**CN hydrolase domain-containing protein (PA4475), Pseudomonas aeruginosa**

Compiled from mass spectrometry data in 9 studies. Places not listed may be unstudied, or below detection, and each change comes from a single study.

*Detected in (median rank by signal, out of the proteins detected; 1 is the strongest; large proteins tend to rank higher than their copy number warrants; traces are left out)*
* cultured cells  no. 1200 of 3300 (7 studies, 1000 to 2200)
* cultured cells (Pseudomonas aeruginosa with Pseudomonas phage WCHPA-P1)  no. 1700 of 3400 (1 study)
* cultured cells (Pseudomonas aeruginosa with Pseudomonas phage phiKZ)  no. 2300 of 3300 (1 study)

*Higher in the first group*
* Pseudomonas aeruginosa clinical isolate LESB58 grown in cation-adjusted Mueller-Hinton broth; hydrogen peroxide (2 h) vs untreated 2 h control: 1.9x (n=4)
* Pseudomonas aeruginosa cultured in LB medium to early stationary phase; oxaborole-resistant mutant 5 vs wild type: 1.8x (n=4)
* Pseudomonas aeruginosa cultured in LB medium to early stationary phase; oxaborole-resistant mutant 7 vs wild type: 1.6x (n=4)